Fjoh_0760 (Iron-containing alcohol dehydrogenase), Flavobacterium johnsoniae [A5FLW9]

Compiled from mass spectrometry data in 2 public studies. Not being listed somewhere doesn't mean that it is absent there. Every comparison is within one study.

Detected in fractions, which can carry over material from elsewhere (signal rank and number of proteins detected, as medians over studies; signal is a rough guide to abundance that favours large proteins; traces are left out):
- cultured cells, soluble fraction [no. 130 of 2400 (1 study)]
- cultured cells, culture medium [no. 240 of 1200 (1 study)]
- cultured cells, membranes [no. 390 of 1800 (1 study)]

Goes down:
- membranes of Flavobacterium johnsoniae UW101 bamA depletion strain grown in CYE medium; BamA depletion (aTC removed 6 h) vs BamA induced (with aTC): 1.7x (n=3)